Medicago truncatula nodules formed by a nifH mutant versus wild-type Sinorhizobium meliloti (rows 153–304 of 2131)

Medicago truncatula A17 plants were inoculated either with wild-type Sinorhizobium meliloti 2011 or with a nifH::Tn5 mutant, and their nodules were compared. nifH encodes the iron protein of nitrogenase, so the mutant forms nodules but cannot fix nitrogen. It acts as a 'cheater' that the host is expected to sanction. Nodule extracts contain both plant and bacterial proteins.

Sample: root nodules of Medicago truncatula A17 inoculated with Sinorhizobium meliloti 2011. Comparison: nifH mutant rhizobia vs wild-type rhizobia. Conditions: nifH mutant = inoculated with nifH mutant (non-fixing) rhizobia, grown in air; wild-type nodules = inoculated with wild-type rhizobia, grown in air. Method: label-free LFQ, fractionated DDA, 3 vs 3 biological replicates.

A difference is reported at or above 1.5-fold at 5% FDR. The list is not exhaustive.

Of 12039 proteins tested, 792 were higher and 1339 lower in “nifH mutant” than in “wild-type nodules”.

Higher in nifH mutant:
Putative shikimate O-hydroxycinnamoyltransferase (25491195) from Medicago truncatula: 2.7x; Narbonin-like 2S protein (25480092) from Medicago truncatula: 2.7x; Extracellular dermal glycoprotein (25486103) from Medicago truncatula: 2.7x; hypothetical protein (ID:35965979) from Sinorhizobium meliloti: 2.7x; Expansin-B1-like protein (11438459) from Medicago truncatula: 2.7x; S1/P1 nuclease family protein (G7ILF4) from Medicago truncatula: 2.7x; putative NADH dehydrogenase I chain N transmembrane protein (nuoN) from Sinorhizobium meliloti: 2.7x; Cytochrome P450 family 71 protein (25493695) from Medicago truncatula: 2.7x; ABC transporter,periplasmic solute-binding protein (ID:35921021) from Sinorhizobium meliloti: 2.7x; Putative transcription factor WRKY family (11429368) from Medicago truncatula: 2.7x; p-loop nucleoside triphosphate hydrolase superfamily protein (A0A072TVF1) from Medicago truncatula: 2.7x; NifN Nitrogenase Fe-Mo cofactor biosynthesis protein (nifN) from Sinorhizobium meliloti: 2.7x; Cysteine-rich RLK (Receptor-like kinase) protein (11406098) from Medicago truncatula: 2.7x; Papain family cysteine protease (11439832) from Medicago truncatula: 2.7x; Putative lyase (11411115) from Medicago truncatula: 2.6x; Pyruvate decarboxylase (11415692) from Medicago truncatula: 2.6x; Beta-glucosidase (G7JHH4) from Medicago truncatula: 2.6x; Uncharacterized protein (25484543) from Medicago truncatula: 2.6x; LURP-one-like protein (G7KW28) from Medicago truncatula: 2.6x; LRR and NB-ARC domain disease resistance protein, putative (11424413) from Medicago truncatula: 2.6x; NAC transcription factor-like protein (11443310) from Medicago truncatula: 2.6x.
Cytokinin oxidase/dehydrogenase-like protein (25494229) from Medicago truncatula: 2.6x; Arogenate dehydratase (11418773) from Medicago truncatula: 2.6x; hypothetical protein (ID:35934518) from Sinorhizobium meliloti: 2.6x; Azu1 pseudoazurin (azu1) from Sinorhizobium meliloti: 2.6x; Putative transcription factor Tesmin family (11440002) from Medicago truncatula: 2.6x; Carboxypeptidase (11408517) from Medicago truncatula: 2.6x; Fungal proteinase A, aspartic proteinase superfamily protein (MTR_2g023910) from Medicago truncatula: 2.6x; Cytochrome P450 family 71 protein (11438023) from Medicago truncatula: 2.6x; LRR receptor-like kinase (25500575) from Medicago truncatula: 2.6x; Mitochondrial inner membrane protease ATP23 (25492274) from Medicago truncatula: 2.6x; Glycosyltransferase (11406664) from Medicago truncatula: 2.5x; GDP-fucose protein O-fucosyltransferase (11443406) from Medicago truncatula: 2.5x; Cytochrome P450 81E8 (11408558) from Medicago truncatula: 2.5x; Putative sugar uptake ABC transporter periplasmic solute-binding protein precursor (ID:35938366) from Sinorhizobium meliloti: 2.5x; Membrane-bound O-acyltransferase family MBOAT protein (G7ID88) from Medicago truncatula: 2.5x; Alpha-amylase (11419190) from Medicago truncatula: 2.5x; Caffeoyl-CoA 3-O-methyltransferase (A0A072UR10) from Medicago truncatula: 2.5x; Cationic amino acid transporter (25502483) from Medicago truncatula: 2.5x; Potassium transporter (25493586) from Medicago truncatula: 2.5x; putative 2-oxoisovalerate dehydrogenase beta subunit (bkdAb) from Sinorhizobium meliloti: 2.5x; Papain family cysteine protease (11414121) from Medicago truncatula: 2.5x.
KDEL-tailed cysteine endopeptidase CEP1 (25489522) from Medicago truncatula: 2.5x; Cytochrome P450 family 82 protein (11424803) from Medicago truncatula: 2.5x; PRR response regulator (A0A072V0F5) from Medicago truncatula: 2.5x; Caffeic acid O-methyltransferase (25486798) from Medicago truncatula: 2.5x; ABC transporter,periplasmic trehalose/maltose-binding protein (thuE) from Sinorhizobium meliloti: 2.4x; Import receptor subunit TOM7-1 (MTR_3g462060) from Medicago truncatula: 2.4x; L-allo-threonine aldolase-like protein (G7I6S8) from Medicago truncatula: 2.4x; Cytochrome P450 family 72 protein (MTR_2g072380) from Medicago truncatula: 2.4x; (E)-beta-caryophyllene synthase (MTR_5g094530) from Medicago truncatula: 2.4x; putative signal peptide protein (ID:35966396) from Sinorhizobium meliloti: 2.4x; Uncharacterized protein (25482161) from Medicago truncatula: 2.4x; Glycoside hydrolase family 18 protein (MTR_0002s1060) from Medicago truncatula: 2.4x; Putative cell division inhibitor (minE) from Sinorhizobium meliloti: 2.4x; Alpha-L-arabinofuranosidase (Araf1) from Medicago truncatula: 2.4x; Putative transcriptional regulator (exsI) from Sinorhizobium meliloti: 2.4x; TPR1-like protein (25480955) from Medicago truncatula: 2.4x; Zinc-binding alcohol dehydrogenase family protein (MTR_0001s0660) from Medicago truncatula: 2.4x; Putative amino acid or peptide ABC transporter,periplasmic solute-binding component (ID:35965413) from Sinorhizobium meliloti: 2.4x; Matrix metalloproteinase (11411133) from Medicago truncatula: 2.4x; Putative sarcosine dehydrogenase (ID:35968265) from Sinorhizobium meliloti: 2.4x; High affinity inorganic phosphate transporter (G7I5D0) from Medicago truncatula: 2.4x.
Peptide/nitrate transporter (11420145) from Medicago truncatula: 2.4x; Glycolipid transfer protein (GLTP) family protein (A0A072V0U8) from Medicago truncatula: 2.4x; Putative tRNA (Guanosine(18)-2-O)-methyltransferase (25493589) from Medicago truncatula: 2.4x; Import inner membrane translocase protein (G7IRZ4) from Medicago truncatula: 2.4x; AP2/B3 transcription factor family protein (25491094) from Medicago truncatula: 2.4x; MFS-type transport protein (ID:35973422) from Sinorhizobium meliloti: 2.4x; Potassium transporter (11409924) from Medicago truncatula: 2.4x; Transcription regulator (ID:35967093) from Sinorhizobium meliloti: 2.4x; Putative cell division inhibitor (minC) from Sinorhizobium meliloti: 2.3x; Papain family cysteine protease (11406909) from Medicago truncatula: 2.3x; Cytochrome P450 family protein (25493095) from Medicago truncatula: 2.3x; Anaerobic nitrite reductase Glb1-2 (Glb1-2) from Medicago truncatula: 2.3x; Putative transmembrane protein TauE (G7ZWM6) from Medicago truncatula: 2.3x.

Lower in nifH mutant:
Eukaryotic-type carbonic anhydrase (25483818) from Medicago truncatula: 3.7x; Nodule Cysteine-Rich (NCR) secreted peptide (MTR_6g466410) from Medicago truncatula: 3.7x; putative succinate dehydrogenase cytochrome B-556 subunit transmembrane protein (sdhC) from Sinorhizobium meliloti: 3.6x; Putative S-phase kinase-associated protein (11446057) from Medicago truncatula: 3.6x; putative tRNA delta2-isopentenylpyrophosphate transferase (miaA) from Sinorhizobium meliloti: 3.6x; Nodule-specific Glycine Rich Peptide (A0A072VJN4) from Medicago truncatula: 3.6x; Asparagine synthetase [glutamine-hydrolyzing] (G7JZK0) from Medicago truncatula: 3.6x; Flowering-promoting factor-like protein (25481879) from Medicago truncatula: 3.6x; Putative glycine-betaine and choline ABC transporter,ATP-binding component (ID:35968636) from Sinorhizobium meliloti: 3.6x; ATP-binding microtubule motor family protein (A0A072TUA9) from Medicago truncatula: 3.5x; Nodule Cysteine-Rich (NCR) secreted peptide (MTR_3g006650) from Medicago truncatula: 3.5x; Choline sulfatase (betC) from Sinorhizobium meliloti: 3.5x; Nodule Cysteine-Rich (NCR) secreted peptide (MTR_4g033900) from Medicago truncatula: 3.5x; Leghemoglobin Lb120-1 (25484844) from Medicago truncatula: 3.5x; putative nitrogen regulatory IIA protein (ptsN) from Sinorhizobium meliloti: 3.5x; NodQ1 ATP-sulfurylase large subunit-APS kinase (nodQ1) from Sinorhizobium meliloti: 3.5x; Purine permease (11445848) from Medicago truncatula: 3.5x; Cationic amino acid transporter-like protein (A0A072TU60) from Medicago truncatula: 3.5x; Hypothetical protein (ID:35965594) from Sinorhizobium meliloti: 3.4x; Phloem protein 2-B11 (11420814) from Medicago truncatula: 3.4x; Cytochrome P450 family 71 protein (11443550) from Medicago truncatula: 3.4x; Expansin (25490403) from Medicago truncatula: 3.4x; Casein kinase (25481844) from Medicago truncatula: 3.4x; Acyl carrier protein (acpP) from Sinorhizobium meliloti: 3.4x; putative O-succinylhomoserine sulfhydrylase (metZ) from Sinorhizobium meliloti: 3.4x; Putative acetyltransferase (ID:35967142) from Sinorhizobium meliloti: 3.3x; Leghemoglobin Lb120-1 (G7KGS8) from Medicago truncatula: 3.3x; Nodule Cysteine-Rich (NCR) secreted peptide (MTR_0337s0030) from Medicago truncatula: 3.3x; Putative CRAL-TRIO lipid binding domain, CRAL/TRIO domain-containing protein (G7KF15) from Medicago truncatula: 3.3x.
Alpha-galactosidase,melibiase (melA) from Sinorhizobium meliloti: 3.3x; Putative cyclic nucleotide-binding protein (ID:35936431) from Sinorhizobium meliloti: 3.3x; putative D-methionine-binding lipoprotein MetQ (metQ) from Sinorhizobium meliloti: 3.3x; hypothetical protein (ID:35968639) from Sinorhizobium meliloti: 3.3x; putative glutathione S-transferase (gst12) from Sinorhizobium meliloti: 3.3x; Methionine import ATP-binding protein MetN (metN) from Sinorhizobium meliloti: 3.3x; Hydrocarbon oxygenase,required for rhizopine catabolism (mocD) from Sinorhizobium meliloti: 3.3x; Early nodulin ENOD18 (11410639) from Medicago truncatula: 3.2x; SsrA-binding protein (smpB) from Sinorhizobium meliloti: 3.2x; Calmodulin-like protein 2 (CAML2) from Medicago truncatula: 3.2x; Hypothetical protein (ID:35973087) from Sinorhizobium meliloti: 3.2x; Putative C6 polyol ABC transporter,ATP-binding component (smoK) from Sinorhizobium meliloti: 3.2x; Nodule Cysteine-Rich (NCR) secreted peptide (MTR_0672s0010) from Medicago truncatula: 3.2x; putative aminomethyltransferase (glycine cleavage system T protein) (gcvT) from Sinorhizobium meliloti: 3.2x; Fasciclin-like arabinogalactan protein 16 (MTR_7g106760) from Medicago truncatula: 3.2x; Nodule Cysteine-Rich (NCR) secreted peptide (MTR_4g053180) from Medicago truncatula: 3.2x; Queuosine biosynthesis protein,probable succinoglycan biosynthesis regulator (exsB) from Sinorhizobium meliloti: 3.2x; hypothetical protein (ID:35968572) from Sinorhizobium meliloti: 3.1x; Putative alpha-L-arabinofuranosidase (abfA) from Sinorhizobium meliloti: 3.1x; Hydrolase (ID:35968796) from Sinorhizobium meliloti: 3.1x; putative dihydroxy-acid dehydratase (ilvD2) from Sinorhizobium meliloti: 3.1x; putative 3-isopropylmalate dehydrogenase (leuB) from Sinorhizobium meliloti: 3.1x; Eukaryotic-type carbonic anhydrase (11415364) from Medicago truncatula: 3.1x; Hypothetical protein (ID:35917345) from Sinorhizobium meliloti: 3.1x; Sulfate/bicarbonate/oxalate exchanger and transporter sat-1 (11435931) from Medicago truncatula: 3.1x; Transcription regulator TetR family (ID:35968492) from Sinorhizobium meliloti: 3x; Nodule Cysteine-Rich (NCR) secreted peptide (MTR_6g057520) from Medicago truncatula: 3x; Putative 3-ketoacyl-CoA thiolase (ID:35967510) from Sinorhizobium meliloti: 3x; Putative glycine-betaine and choline ABC transporter,periplasmic solute-binding component (ID:35968634) from Sinorhizobium meliloti: 3x.
Putative lysyl-tRNA synthetase (genX) from Sinorhizobium meliloti: 3x; Putative 4-hydroxyphenylpyruvate dioxygenase (ID:35969108) from Sinorhizobium meliloti: 3x; Putative thiosulfate sulfurtransferase (11429398) from Medicago truncatula: 3x; Galactose oxidase/kelch repeat protein (25479653) from Medicago truncatula: 3x; hypothetical protein (ID:35968351) from Sinorhizobium meliloti: 3x; hypothetical protein (ID:35968045) from Sinorhizobium meliloti: 3x; putative ferredoxin,2FE-2S FdII electron transport iron-sulfur protein (fdx) from Sinorhizobium meliloti: 3x; Oligopeptide ABC transporter,ATP-binding component (dppD1) from Sinorhizobium meliloti: 3x; putative 3-methyl-2-oxobutanoate hydroxymethyltransferase (panB) from Sinorhizobium meliloti: 3x; hypothetical protein (ID:35968084) from Sinorhizobium meliloti: 2.9x; Nodule Cysteine-Rich (NCR) secreted peptide (MTR_1g055035) from Medicago truncatula: 2.9x; Nodule Cysteine-Rich (NCR) secreted peptide (MTR_6g445080) from Medicago truncatula: 2.9x; hypothetical protein (ID:35966428) from Sinorhizobium meliloti: 2.9x; Hypothetical protein signal peptide (ID:35967947) from Sinorhizobium meliloti: 2.9x; Peroxidase (25491105) from Medicago truncatula: 2.9x; Inosine-uridine preferring nucleoside hydrolase (A0A072V5T9) from Medicago truncatula: 2.9x; Putative acyl-CoA thioester hydrolase (ID:35967784) from Sinorhizobium meliloti: 2.9x; dihydroxy-acid dehydratase (ID:35916515) from Sinorhizobium meliloti: 2.9x.